== Proteins co-immunoprecipitated with the small heat shock protein Sip1 from Caenorhabditis elegans lysate at 20 °C ==

Sip1 is a small heat shock protein (sHsp) of the nematode C. elegans. sHsps are ATP-independent chaperones that bind non-native proteins and assemble into large oligomers. Purified recombinant Sip1 was added to lysate of mixed-stage worms, held at 20 °C, and pulled down with an anti-Sip1 antiserum. The comparison is with pulldowns that used pre-immune serum and no added sHsp.

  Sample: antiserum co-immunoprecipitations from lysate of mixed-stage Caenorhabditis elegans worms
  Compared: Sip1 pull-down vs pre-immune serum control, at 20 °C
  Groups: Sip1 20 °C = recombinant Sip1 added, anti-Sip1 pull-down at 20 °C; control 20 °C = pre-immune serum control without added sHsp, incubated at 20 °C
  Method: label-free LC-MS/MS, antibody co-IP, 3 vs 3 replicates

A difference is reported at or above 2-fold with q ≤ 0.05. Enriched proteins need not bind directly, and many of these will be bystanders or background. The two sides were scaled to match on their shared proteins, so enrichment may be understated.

Of 1790 proteins compared, 308 were enriched.

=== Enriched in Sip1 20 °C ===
  Stress-induced protein 1 (sip-1) [Q20363] [100-fold, q=2e-05]
  SHSP domain-containing protein (hsp-17) [Q20660] [43-fold, q=7e-05]
  WD_REPEATS_REGION domain-containing protein (rbc-1) [A0A4V0INT8] [34-fold, q=7e-05]
  Glutamine synthetase (gln-3) [Q9U307] [26-fold, q=9e-05]
  Heat shock protein Hsp-16.48/Hsp-16.49 (hsp-16.48) [P02513] [23-fold, q=9e-05]
  Heat shock protein Hsp-16.1/Hsp-16.11 (hsp-16.1) [P34696] [21-fold, q=1e-05]
  N-alpha-acetyltransferase 16, NatA auxiliary subunit (hpo-29) [Q8WTL6] [21-fold, q=6e-05]
  UBR-type domain-containing protein (ubr-4) [O01808] [18-fold, q=0.002]
  AMP-binding domain-containing protein (acs-13) [Q9N302] [13-fold, q=0.0003]
  SYF pre-mRNA splicing factor homolog (syf-1) [P91175] [13-fold, q=0.0008]
  Uncharacterized protein T09B9.4 (T09B9.4) [Q09350] [10-fold, q=0.001]
  Vacuolar protein sorting-associated protein 16 homolog (vps-16) [Q11182] [9.4-fold, q=0.04]
  Signal recognition particle 14 kDa protein (CELE_F25G6.9) [O16928] [8.6-fold, q=0.006]
  Transcription-associated protein 1 (trr-1) [G5EEV2] [8.4-fold, q=0.001]
  mRNA transport homolog 4 (mtr-4) [Q23223] [8.2-fold, q=0.0006]
  BAR domain-containing protein (CELE_F35A5.8) [Q20005] [8-fold, q=8e-05]
  3-oxoacyl-[acyl-carrier-protein] reductase (fasn-1) [P91871] [7.8-fold, q=3e-05]
  NADPH--cytochrome P450 reductase (emb-8) [Q09590] [7.7-fold, q=0.0002]
  Exocyst complex component 2 (sec-5) [Q22706] [7.5-fold, q=0.0009]
  TBC (Tre-2/Bub2/Cdc16) domain family (tbc-2) [Q23419] [7.5-fold, q=0.002]
  TPR_REGION domain-containing protein (unc-45) [G5EG62] [7.1-fold, q=0.0001]
  Leucyl-tRNA synthetase (lars-2) [Q23511] [6.9-fold, q=0.004]
  DNA polymerase delta catalytic subunit (F10C2.4) [P90829] [6.7-fold, q=0.004]
  MATH domain-containing protein (pqn-87) [K8ESL3] [6.7-fold, q=0.0003]
  DNA replication licensing factor mcm-6 (mcm-6) [P34647] [6.5-fold, q=0.0004]
  Myosin, essential light chain (mlc-3) [P53014] [6.5-fold, q=3e-05]
  Microsomal triglyceride transfer protein homolog (dsc-4) [G5ECG7] [6.5-fold, q=0.001]
  Protein kinase domain-containing protein (mtk-1) [O01837] [6.3-fold, q=0.002]
  PX domain-containing protein (snx-6) [D9PTP5] [6.2-fold, q=0.006]
  26S proteasome non-ATPase regulatory subunit 4 (rpn-10) [O61742] [6-fold, q=0.009]
  N-terminal acetyltransferase B complex subunit NAA25 homolog (cra-1) [Q21986] [6-fold, q=0.004]
  Helicase ssl-1 (ssl-1) [Q9NEL2] [5.7-fold, q=0.0002]
  WD_REPEATS_REGION domain-containing protein (dyci-1) [A0A486WV95] [5.6-fold, q=0.01]
  RaBConnectin related (rbc-2) [Q9BL05] [5.3-fold, q=0.0003]
  ABC transporter, class F (abcf-3) [Q20306] [5.2-fold, q=0.0009]
  Maestro heat-like repeat-containing protein family member 1 homolog (hpo-27) [K8ERU3] [5.1-fold, q=0.04]
  Component of oligomeric Golgi complex 3 (cogc-3) [Q2V0X4] [5-fold, q=0.001]
  Myosin-4 (unc-54) [P02566] [5-fold, q=2e-05]
  Nuclear pore protein (npp-13) [Q9BKT9] [5-fold, q=0.004]
  Wings apart-like protein homolog 1 (wapl-1) [H2L0H5] [4.9-fold, q=0.003]
  Mitotic chromosome and X-chromosome-associated protein mix-1 (mix-1) [Q09591] [4.9-fold, q=0.002]
  MYOsin heavy chain structural genes (myo-5) [Q21000] [4.9-fold, q=0.0001]
  Myosin regulatory light chain 2 (mlc-2) [P19626] [4.8-fold, q=3e-05]
  Probable serine--tRNA ligase, cytoplasmic (sars-1) [Q18678] [4.8-fold, q=3e-05]
  COP9 signalosome complex subunit 6 (csn-6) [Q95PZ0] [4.6-fold, q=0.02]
  Phosphofurin Acidic Cluster Sorting protein homolog (pacs-1) [Q95QA3] [4.6-fold, q=0.02]
  E3 UFM1-protein ligase 1 homolog (ufl-1) [Q17750] [4.6-fold, q=0.02]
  DUF2428 domain-containing protein (CELE_Y92H12A.5) [Q2AAB7] [4.6-fold, q=0.006]
  DNA replication licensing factor mcm-4 (mcm-4) [Q95XQ8] [4.4-fold, q=0.009]
  HECT-type E3 ubiquitin transferase (eel-1) [Q9GUP2] [4.4-fold, q=0.003]
  Putative 1-acyl-sn-glycerol-3-phosphate acyltransferase acl-2 (acl-2) [Q22267] [4.4-fold, q=0.004]
  Alpha-catenin-like protein hmp-1 (hmp-1) [P90947] [4.3-fold, q=0.02]
  BRO1 domain-containing protein (ego-2) [G5EBN5] [4.3-fold, q=0.008]
  Probable calcium-binding mitochondrial carrier K02F3.2 (K02F3.2) [Q21153] [4.2-fold, q=0.001]
  Raptor_N domain-containing protein (daf-15) [G5EF88] [4.2-fold, q=0.01]
  DUF7596 domain-containing protein (C01B10.11) [Q3Y3Z9] [4.1-fold, q=0.01]
  Phosphotransferase (hxk-2) [Q9XU15] [4.1-fold, q=0.01]
  GOLGi associated coiled-coil protein homolog (golg-2) [Q19989] [4.1-fold, q=0.001]
  Conserved oligomeric Golgi complex subunit 4 (cogc-4) [Q95XZ0] [4.1-fold, q=0.02]
  Dicer Related Helicase (drh-3) [Q93413] [4.1-fold, q=0.001]
  Electron transfer flavoprotein-ubiquinone oxidoreductase, mitochondrial (let-721) [Q11190] [3.9-fold, q=0.02]
  Myosin-1 (myo-1) [P02567] [3.9-fold, q=4e-05]
  Uncharacterized protein C45G9.5 (C45G9.5) [Q09278] [3.9-fold, q=0.02]
  Amidase domain-containing protein (CELE_Y53F4B.18) [Q9NAB7] [3.7-fold, q=0.003]
  DNA-directed RNA polymerase I subunit RPA2 homolog (rpoa-2) [Q27493] [3.7-fold, q=0.003]
  Lon protease homolog, mitochondrial (lonp-1) [O44952] [3.7-fold, q=0.02]
  ENTH domain-containing protein (rsd-3) [Q18453] [3.7-fold, q=0.003]
  GAR domain-containing protein (vab-10) [A0A1N7SYR7] [3.6-fold, q=0.01]
  MO25 (MOuse embryo scaffolding Protein) homolog (mop-25.1) [Q21643] [3.6-fold, q=0.02]
  Cullin-1 (cul-1) [Q17389] [3.6-fold, q=0.003]
  DNA helicase (mcm-3) [Q9XVR7] [3.5-fold, q=0.01]
  Cysteinyl-tRNA synthetase (cars-1) [A0A061ACL3] [3.5-fold, q=0.03]
  Importin subunit alpha-2 (ima-2) [P91276] [3.5-fold, q=0.001]
  NUC173 domain-containing protein (CELE_Y46E12BL.2) [Q965N8] [3.5-fold, q=0.01]
  Putative ATP-dependent RNA helicase rha-2 (rha-2) [P34305] [3.5-fold, q=0.01]
  26S proteasome non-ATPase regulatory subunit 8 (rpn-12) [Q23449] [3.5-fold, q=0.005]
  Target of rapamycin homolog (let-363) [Q95Q95] [3.5-fold, q=0.007]
  CN hydrolase domain-containing protein (upb-1) [Q19437] [3.5-fold, q=0.02]
  Myosin-2 (myo-2) [P12845] [3.4-fold, q=3e-05]
  SET domain-containing protein (CELE_Y77E11A.7) [H2L0E0] [3.4-fold, q=0.04]
  Exportin-2 (xpo-2) [Q965V4] [3.4-fold, q=0.01]
  Dynactin subunit 1 (dnc-1) [Q23542] [3.3-fold, q=0.006]
  Importin N-terminal domain-containing protein (imb-1) [Q9BIB8] [3.3-fold, q=0.03]
  RNA-binding protein RO60 (rop-1) [Q27274] [3.3-fold, q=0.01]
  Acetyl-CoA carboxylase (pod-2) [Q9GZI3] [3.3-fold, q=8e-05]
  SUMO-activating enzyme subunit uba-2 (uba-2) [Q9NAN1] [3.3-fold, q=0.0003]
  RTP1_C1 domain-containing protein (ekl-6) [Q22528] [3.2-fold, q=0.009]
  Ras-related protein Rab-3 (rab-3) [Q94986] [3.2-fold, q=0.006]
  CCR4-NOT transcription complex subunit let-711 (let-711) [Q20937] [3.2-fold, q=0.01]
  Titin homolog (ttn-1) [G4SLH0] [3.2-fold, q=0.001]
  Intron-binding protein aquarius (emb-4) [Q9U1Q7] [3.2-fold, q=0.002]
  Nuclear Pore complex Protein (npp-6) [P91350] [3.2-fold, q=0.002]
  Rab-GAP TBC domain-containing protein (tbc-14) [A0A168H1X0] [3.1-fold, q=0.006]
  Transmembrane GTPase fzo-1 (fzo-1) [Q23424] [3.1-fold, q=0.003]
  Transcription factor unc-37 (unc-37) [O02482] [3.1-fold, q=0.004]
  Nuclear Pore complex Protein (npp-3) [Q21436] [3.1-fold, q=0.008]
  26S protease regulatory subunit 6A (rpt-5) [O76371] [3-fold, q=0.003]
  Aha1_N domain-containing protein (ahsa-1) [Q93168] [3-fold, q=0.006]
  Mitochondrial Rho GTPase 1 (miro-1) [Q94263] [3-fold, q=0.007]
  Gamma-soluble NSF attachment protein (CELE_Y59A8B.8) [Q9NEQ8] [3-fold, q=0.004]
  UDP-N-acetylglucosamine--peptide N-acetylglucosaminyltransferase (ogt-1) [O18158] [3-fold, q=0.003]
  Translation initiation factor eIF2B subunit alpha (ZK1098.4) [P34604] [2.9-fold, q=0.003]
  DNA-directed RNA polymerase subunit (rpc-1) [Q18566] [2.9-fold, q=0.005]
  26S proteasome non-ATPase regulatory subunit 13 (rpn-9) [Q22253] [2.9-fold, q=0.004]
  Guanine nucleotide-binding protein subunit beta-2 (gpb-2) [Q20636] [2.9-fold, q=0.005]
  Exocyst complex component 1 (sec-3) [Q20678] [2.9-fold, q=0.003]
  Stromal interaction molecule 1 (stim-1) [G5EF60] [2.9-fold, q=0.02]
  Zygote defective protein 9 (zyg-9) [G5EEM5] [2.9-fold, q=0.0004]
  DNaJ domain (Prokaryotic heat shock protein) (dnj-19) [O16303] [2.9-fold, q=0.004]
  Choline kinase B2 (ckb-2) [P46559] [2.9-fold, q=0.003]
  CYtoKinesis defect (cyk-1) [H2KYI3] [2.8-fold, q=0.004]
  Replication factor C subunit 4 (rfc-4) [P53016] [2.8-fold, q=0.009]
  Probable mitochondrial import inner membrane translocase subunit tin-44 (tin-44) [O02161] [2.8-fold, q=0.002]
  KH domain-containing protein (ascc-1) [A9Z1L6] [2.8-fold, q=0.005]
  SEC63 domain-containing protein (CELE_Y54E2A.4) [Q9XWI1] [2.8-fold, q=0.008]
  SRP54 domain-containing protein (CELE_F38A1.8) [G4RYA5] [2.8-fold, q=0.006]
  Centromere/kinetochore protein zw10 homolog (czw-1) [Q19642] [2.8-fold, q=0.02]
  SERPIN domain-containing protein (srp-6) [G5EFH4] [2.8-fold, q=0.02]
  AP complex subunit sigma (aps-1) [O16369] [2.8-fold, q=0.004]
  Vacuolar protein sorting-associated protein 18 homolog (vps-18) [Q23194] [2.7-fold, q=0.005]
  Serine palmitoyltransferase 1 (sptl-1) [P91079] [2.7-fold, q=0.02]
  Leucine-rich repeat protein soc-2 (soc-2) [Q22875] [2.7-fold, q=0.005]
  Protein CLASP-2 (cls-2) [P32744] [2.7-fold, q=0.01]
  RuvB-like 1 (ruvb-1) [O17607] [2.7-fold, q=0.0009]
  Alcohol/Ribitol Dehydrogenase family (ard-1) [Q19102] [2.7-fold, q=0.02]
  63 kDa sperm flagellar membrane protein (CELE_ZC247.1) [G5EBP5] [2.7-fold, q=0.003]
  Piwi domain-containing protein (csr-1) [H2KZD5] [2.6-fold, q=0.0007]
  Conserved oligomeric Golgi complex subunit 5 (cogc-5) [P91151] [2.6-fold, q=0.04]
  Nuclear pore complex protein 15 (npp-15) [P34343] [2.6-fold, q=0.0009]
  Nuclear Pore complex Protein (npp-23) [Q17872] [2.6-fold, q=0.008]
  NRD (Yeast Nuclear pre-mRNA Down-regulation) homolog (nrd-1) [O01864] [2.6-fold, q=0.007]
  Monoglyceride lipase faah-4 (faah-4) [Q9U217] [2.6-fold, q=0.002]
  Methyltranfer_dom domain-containing protein (C01B10.8) [Q17539] [2.6-fold, q=0.002]
  SWI/SNF nucleosome remodeling complex component (swsn-6) [Q9N4N4] [2.6-fold, q=0.03]
  MMS19 nucleotide excision repair protein (mms-19) [O76384] [2.6-fold, q=0.006]
  Disease resistance R13L4/SHOC-2-like LRR domain-containing protein (CELE_ZK546.2) [Q23526] [2.6-fold, q=0.006]
  Nuclear pore complex protein Nup98-Nup96 (npp-10) [G5EEH9] [2.5-fold, q=0.02]
  Proteasome component Ecm29 N-terminal domain-containing protein (CELE_D2045.2) [Q18983] [2.5-fold, q=0.006]
  Tubulin gamma chain (tbg-1) [P34475] [2.5-fold, q=0.01]
  Guanyl-specific ribonuclease pgl-1 (pgl-1) [Q9TZQ3] [2.5-fold, q=0.003]
  Probable methionine synthase (metr-1) [Q09582] [2.5-fold, q=0.007]
  Eukaryotic translation initiation factor 3 subunit D (eif-3.D) [P30642] [2.5-fold, q=0.02]
  Importin N-terminal domain-containing protein (xpo-1) [Q23089] [2.5-fold, q=0.04]
  Elongator complex protein 1 (elpc-1) [Q9N595] [2.5-fold, q=0.006]
  Piwi domain-containing protein (C04F12.1) [Q9XVF1] [2.5-fold, q=0.03]
  Conserved oligomeric Golgi complex subunit 6 (cogc-6) [Q21270] [2.5-fold, q=0.005]
  Peptidyl-prolyl cis-trans isomerase E (cyn-13) [Q9U2S6] [2.5-fold, q=0.01]
  NADH Ubiquinone Oxidoreductase (nuo-3) [O18236] [2.5-fold, q=0.006]
  AFG3-like protein spg-7 (spg-7) [Q9N3T5] [2.5-fold, q=0.01]
  Probable 26S proteasome regulatory subunit 6B (rpt-3) [P46502] [2.4-fold, q=0.005]
  Probable exosome complex exonuclease RRP44 (dis-3) [Q17632] [2.4-fold, q=0.01]
  Structural maintenance of chromosomes protein 1 (him-1) [O01789] [2.4-fold, q=0.03]
  Histone deacetylase 1 (hda-1) [O17695] [2.4-fold, q=0.02]
  Guanyl-specific ribonuclease pgl-3 (pgl-3) [G5EBV6] [2.4-fold, q=0.01]
  DNA polymerase V (CELE_K04C2.2) [Q21210] [2.4-fold, q=0.05]
  Probable sodium/potassium-transporting ATPase subunit beta-3 (nkb-3) [Q9XUY5] [2.4-fold, q=0.03]
  Elongation factor G, mitochondrial (gfm-1) [Q9XV52] [2.4-fold, q=0.01]
  DNA-directed RNA polymerase subunit (rpoa-1) [G5ED21] [2.4-fold, q=0.008]
  AP complex subunit beta (apb-1) [Q9N4F3] [2.4-fold, q=0.04]
  Probable replication factor C subunit 5 (F44B9.8) [P34429] [2.3-fold, q=0.04]
  Piwi-like protein (sago-1) [A0A0T7CIX3] [2.3-fold, q=0.01]
  SOSS complex subunit A homolog (ints-3) [W6RQY9] [2.3-fold, q=0.005]
  Mannose-1-phosphate guanylyltransferase catalytic subunit beta (tag-335) [A3QMC8] [2.3-fold, q=0.03]
  DNA replication licensing factor MCM2 (mcm-2) [Q9XXI9] [2.3-fold, q=0.008]
  Thioredoxin domain-containing protein (CELE_F17B5.1) [O45373] [2.3-fold, q=0.005]
  Cytosolic Fe-S cluster assembly factor NUBP1 homolog (nubp-1) [Q93459] [2.3-fold, q=0.01]
  Phosphoinositide 3-kinase adapter subunit (aap-1) [G5EDP9] [2.3-fold, q=0.01]
  Receptor-mediated endocytosis protein 6 (rme-6) [Q9GYH7] [2.3-fold, q=0.03]
  VWFA domain-containing protein (vwa-8) [Q19346] [2.3-fold, q=0.02]
  ATP-dependent RNA helicase glh-4 (glh-4) [O76743] [2.3-fold, q=0.007]
  Proton-translocating NAD(P)(+) transhydrogenase (nnt-1) [Q18031] [2.3-fold, q=0.03]
  PUM-HD domain-containing protein (puf-9) [Q23191] [2.2-fold, q=0.01]
  Proline dehydrogenase 1, mitochondrial (prdh-1) [O45228] [2.2-fold, q=0.003]
  Cyclin-dependent-like kinase 5 (cdk-5) [G5ECH7] [2.2-fold, q=0.03]
  J domain-containing protein (rme-8) [O62178] [2.2-fold, q=0.006]
  WD_REPEATS_REGION domain-containing protein (CELE_K05C4.5) [Q9XUU8] [2.2-fold, q=0.05]
  Leucine-rich PPR motif-containing protein, mitochondrial (mma-1) [Q17974] [2.2-fold, q=0.008]
  HotDog ACOT-type domain-containing protein (CELE_T22B7.7) [Q23044] [2.2-fold, q=0.03]
  26S proteasome non-ATPase regulatory subunit 5 (CELE_F35G12.12) [Q20058] [2.2-fold, q=0.01]
  MOG interacting and ectopic P-granules protein 1 (mep-1) [Q21502] [2.2-fold, q=0.01]
  26S proteasome non-ATPase regulatory subunit 1 (rpn-2) [Q18115] [2.2-fold, q=0.0003]
  DNA replication licensing factor mcm-5 (mcm-5) [Q21902] [2.2-fold, q=0.003]
  Probable acyl-coenzyme A oxidase acox-1.5 (acox-1.5) [P34355] [2.2-fold, q=0.003]
  Vesicle-fusing ATPase (vps-4) [Q9BL83] [2.2-fold, q=0.01]
  26S proteasome non-ATPase regulatory subunit 6 (rpn-7) [Q20585] [2.2-fold, q=0.0007]
  COP9 signalosome complex subunit 1 (csn-1) [Q9GS00] [2.2-fold, q=0.004]
  Phosphoinositide phospholipase C (plc-4) [Q21754] [2.1-fold, q=0.02]
  Nuclear pore complex protein 5 (npp-5) [Q19131] [2.1-fold, q=0.005]
  RNA helicase (ddx-19) [Q22308] [2.1-fold, q=0.004]
  HECT-type E3 ubiquitin transferase (hecd-1) [V6CIS4] [2.1-fold, q=0.002]
  FoP_duplication domain-containing protein (aly-3) [Q21559] [2.1-fold, q=0.004]
  ATP-dependent Clp protease ATP-binding subunit clpX-like, mitochondrial (CELE_D2030.2) [P90788] [2.1-fold, q=0.005]
  Tetratricopeptide repeat protein 38 (CELE_Y54G11A.7) [Q9XW01] [2.1-fold, q=0.004]
  Receptor-type tyrosine-protein phosphatase-like ida-1 (ida-1) [G5EGJ5] [2.1-fold, q=0.04]
  Uncharacterized protein B0361.3 (B0361.3) [Q7JPQ6] [2.1-fold, q=0.02]
  THO Complex (Transcription factor/nuclear export) subunit (thoc-5) [H2L0N5] [2.1-fold, q=0.02]
  MPN domain-containing protein (rpn-8) [O61792] [2-fold, q=0.004]
  Poly(A)-specific ribonuclease (ccr-4) [Q8I4B4] [2-fold, q=0.004]
  ABC transporter, class E (abce-1) [Q9U2K8] [2-fold, q=0.04]
  Proteasomal ubiquitin receptor ADRM1 homolog (rpn-13) [Q09289] [2-fold, q=0.002]
  Electron transfer flavoprotein subunit beta (CELE_F23C8.5) [Q9TXI4] [2-fold, q=0.009]
  RRM domain-containing protein (pabp-2) [Q93233] [2-fold, q=0.02]
  DeHydrogenases, Short chain (CELE_H04M03.3) [Q9TYR0] [2-fold, q=0.008]
  BTB domain-containing protein (CELE_R10E4.1) [Q21899] [2-fold, q=0.04]
  DNA-directed RNA polymerase subunit beta (rpc-2) [Q27492] [2-fold, q=0.04]
  Probable methylcrotonoyl-CoA carboxylase beta chain, mitochondrial (mccc-2) [P34385] [2-fold, q=0.02]
  EH (Eps-15-homology) domain Binding Protein family (ehbp-1) [G5ECW3] [2-fold, q=0.04]

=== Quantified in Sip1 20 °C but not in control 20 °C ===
  Failed axon connections homolog (CELE_Y48C3A.3) [Q9NAG5] [3/3 replicates]
  Heat shock protein Hsp-16.41 (hsp-16.41) [P06581] [3/3 replicates]
  Protein unc-33 (unc-33) [Q01630] [3/3 replicates]
  SynDaPiN (Synaptic dynamin binding protein) homolog (sdpn-1) [Q09989] [3/3 replicates]
  Copine family protein 2 (cpna-2) [Q09221] [3/3 replicates]
  Myosin motor domain-containing protein (spe-15) [Q9TZI9] [3/3 replicates]
  Nuclear Pore complex Protein (npp-7) [P91457] [3/3 replicates]
  Myosin regulatory light chain 1 (mlc-1) [P19625] [3/3 replicates]
  Lissencephaly-1 homolog (lis-1) [Q9NDC9] [3/3 replicates]
  AdaPTin or adaptin-related protein (apt-9) [Q23165] [3/3 replicates]
  Autophagy-related protein 2 (atg-2) [Q21480] [3/3 replicates]
  Histone-lysine N-methyltransferase set-18 (set-18) [Q8I4F7] [3/3 replicates]
  Kinesin-like protein klp-12 (klp-12) [G5EGS3] [3/3 replicates]
  Ground-like domain-containing protein (grd-3) [Q9TYW7] [3/3 replicates]
  Stomatin-like protein stl-1 (stl-1) [H2FLJ1] [3/3 replicates]
  Uridine and thymidine phosphorylase (upp-1) [Q23588] [3/3 replicates]
  Muscle M-line assembly protein unc-89 (unc-89) [O01761] [3/3 replicates]
  Protein HGH1 homolog (CELE_Y54H5A.2) [Q9BL64] [3/3 replicates]
  Retinoblastoma-like protein homolog lin-35 (lin-35) [G5EDT1] [3/3 replicates]
  Nuclear cap-binding protein subunit 2 (ncbp-2) [Q93594] [3/3 replicates]
  6-phosphofructo-2-kinase (pfkb-1.1) [Q9N590] [3/3 replicates]
  G protein, Subunit Alpha (gsa-1) [Q7KPV0] [3/3 replicates]
  Exportin-T (xpo-3) [Q9GYQ7] [3/3 replicates]
  Complex I-B16.6 (C34B2.8) [O44955] [3/3 replicates]
  Fatty acid amide hydrolase 1 (faah-1) [Q17449] [3/3 replicates]
  WD_REPEATS_REGION domain-containing protein (C05D2.10) [Q95X41] [3/3 replicates]
  Condensin complex subunit 1 (dpy-28) [Q9U2M1] [3/3 replicates]
  Midasin (CELE_F55F10.1) [L8E6W9] [3/3 replicates]
  Probable [pyruvate dehydrogenase (acetyl-transferring)] kinase, mitochondrial (pdhk-2) [Q02332] [3/3 replicates]
  Condensin-2 complex subunit hcp-6 (hcp-6) [Q95Y84] [3/3 replicates]
  Protein Scribble homolog let-413 (let-413) [O61967] [3/3 replicates]
  Ubiquitin carboxyl-terminal hydrolase (CELE_T24B8.7) [N1NVC2] [3/3 replicates]
  ATPase family protein 2 homolog (cdc-48.3) [Q21222] [3/3 replicates]
  Histone H3.3-like type 2 (his-74) [Q27532] [3/3 replicates]
  WD40 and FYVE domain protein (wdfy-3) [G5EFJ7] [3/3 replicates]
  Rab3 GTPase-activating protein regulatory subunit (rbg-2) [Q22670] [3/3 replicates]
  Protein isy-1 (isy-1) [Q20716] [3/3 replicates]
  ATP-dependent (S)-NAD(P)H-hydrate dehydratase (R107.2) [P32740] [3/3 replicates]
  Eukaryotic translation initiation factor 2D (eif-2d) [Q18186] [3/3 replicates]
  RING-box protein 1 (rbx-1) [Q23457] [3/3 replicates]
  Uncharacterized protein F44B9.2 (F44B9.2) [P34423] [3/3 replicates]
  STI1 domain-containing protein (lsy-22) [A7LPI4] [3/3 replicates]
  Autophagic-related protein 16.2 (atg-16.2) [Q09406] [3/3 replicates]
  DeHydrogenases, Short chain (dhs-22) [Q9XVS9] [3/3 replicates]
  Rab GTPase-activating protein tbc-11 (tbc-11) [H2KZZ6] [3/3 replicates]
  Protein phosphatase 2B regulatory subunit cnb-1 (cnb-1) [G5EDN6] [3/3 replicates]
  GyrI-like domain-containing protein (CELE_T24H7.9) [Q7JPE4] [3/3 replicates]
  RICTOR_V domain-containing protein (rict-1) [G5EFK2] [3/3 replicates]
  Uncharacterized protein (tag-18) [Q22508] [3/3 replicates]
  Myoblast determination protein 1 homolog (hlh-1) [P22980] [3/3 replicates]
  Rab3 GTPase-activating protein catalytic subunit (rbg-1) [Q93538] [3/3 replicates]
  RUN domain-containing protein (CELE_T10B10.3) [Q22368] [3/3 replicates]
  ATG11 domain-containing protein (epg-7) [Q22342] [3/3 replicates]
  Ubiquitin thioesterase otubain-like (otub-1) [Q9XVR6] [3/3 replicates]
  Apyrase apy-1 (apy-1) [Q19202] [3/3 replicates]
  Uncharacterized protein (CELE_T19B4.5) [P91453] [3/3 replicates]
  Trafficking protein particle complex subunit 8 (trpp-8) [Q9BI63] [3/3 replicates]
  TeTratriCopeptide repeat domain protein related (ttc-37) [Q9BKR2] [3/3 replicates]
  Worm AIF (Apoptosis inducing factor) Homolog (wah-1) [Q9U229] [3/3 replicates]
  DUF1394 domain-containing protein (CELE_R07G3.8) [Q09387] [3/3 replicates]
  ADP-Ribosylation Factor related (arf-3) [G5EFK4] [3/3 replicates]
  Deoxynucleoside triphosphate triphosphohydrolase sahd-1 (sahd-1) [Q09374] [3/3 replicates]
  Oxaloacetate tautomerase fahd-1, mitochondrial (fahd-1) [P34673] [3/3 replicates]
  DnaJ homolog dnj-10 (dnj-10) [Q8TA83] [3/3 replicates]
  Threonylcarbamoyladenosine tRNA methylthiotransferase (Y92H12BL.1) [Q8MXQ7] [3/3 replicates]
  Uncharacterized protein C08B11.9 (C08B11.9) [Q09227] [3/3 replicates]
  Signal recognition particle 14 kDa protein (F25G6.8) [O16927] [3/3 replicates]
  Exocyst complex component 7 (exoc-7) [P91149] [3/3 replicates]
  CCA tRNA nucleotidyltransferase 1, mitochondrial (hpo-31) [Q93795] [3/3 replicates]
  Ubiquinone biosynthesis monooxygenase COQ6, mitochondrial (coq-6) [O01884] [3/3 replicates]
  Valyl-tRNA synthetase (vars-1) [Q23360] [3/3 replicates]
  Glutamyl-tRNA synthetase (ears-2) [O44413] [3/3 replicates]
  Protein zwilch homolog (zwl-1) [Q95XP9] [3/3 replicates]
  SpoU_methylase domain-containing protein (CELE_T14B4.1) [Q22484] [3/3 replicates]
  ER membrane protein complex subunit 1 (emc-1) [H2L0C0] [3/3 replicates]
  Sorting nexin lst-4 (lst-4) [Q8I4E2] [3/3 replicates]
  Protein transport protein Sec61 subunit gamma (sec-61.G) [Q19967] [3/3 replicates]
  Sorting Of Apical Proteins (soap-1) [O01485] [3/3 replicates]
  DeHydrogenases, Short chain (dhs-1) [P91013] [3/3 replicates]
  Rho GTPase-activating protein 26 (CELE_T04C9.1) [H2KZV6] [3/3 replicates]
  Putative 1-acyl-sn-glycerol-3-phosphate acyltransferase acl-1 (acl-1) [Q93841] [3/3 replicates]
  N-acetyltransferase domain-containing protein (CELE_F21C10.9) [Q19661] [3/3 replicates]
  AMP-Activated protein Kinase Gamma subunit (aakg-2) [O02168] [3/3 replicates]
  Dual specificity mitogen-activated protein kinase kinase sek-1 (sek-1) [G5EDF7] [3/3 replicates]
  THO Complex (Transcription factor/nuclear export) subunit (thoc-1) [Q9N5E3] [3/3 replicates]
  Probable DNA-directed RNA polymerase III subunit RPC6 (W09C3.4) [P91529] [3/3 replicates]
  Autophagic-related protein 16.1 (atg-16.1) [Q19124] [3/3 replicates]
  Cytoplasmic FMR1-interacting protein homolog (gex-2) [O44518] [3/3 replicates]
  F-box domain-containing protein (CELE_DH11.2) [Q19014] [3/3 replicates]
  Ubiquitin-like modifier-activating enzyme ATG7 (atg-7) [G5EBK4] [3/3 replicates]
  CED-5 (ced-5) [G5EEN3] [3/3 replicates]
  Tyrosine-protein kinase (CELE_Y47G6A.5) [Q8IAA6] [3/3 replicates]
  Multidrug resistance-associated protein 1 (mrp-4) [G5EFP3] [3/3 replicates]
  Probable dolichyl-diphosphooligosaccharide--protein glycosyltransferase subunit 3 (ZK686.3) [P34669] [3/3 replicates]
  Polynucleotide 5'-hydroxyl-kinase nol-9 (nol-9) [Q9U3B6] [3/3 replicates]
  L-serine ammonia-lyase (serr-1) [Q93968] [3/3 replicates]
  Elongator complex protein 3 (elpc-3) [Q23651] [3/3 replicates]
  Vacuolar protein sorting-associated protein 11 homolog (vps-11) [Q09600] [3/3 replicates]
  Ubiquitin conjugation factor E4 ufd-2 (ufd-2) [Q09349] [3/3 replicates]
  IRG-type G domain-containing protein (exc-1) [Q7YTQ6] [3/3 replicates]
  Fatty Acid CoA Synthetase family (acs-1) [Q5TKA3] [3/3 replicates]

Several other worm sHsps are co-enriched with Sip1, including Hsp-17, Hsp-16.48, Hsp-16.1 and Hsp-16.41. This fits the known tendency of sHsps to form mixed oligomers. The co-chaperones UNC-45 and AHSA-1 are also enriched, and muscle myosin light chains reflect the whole-animal lysate.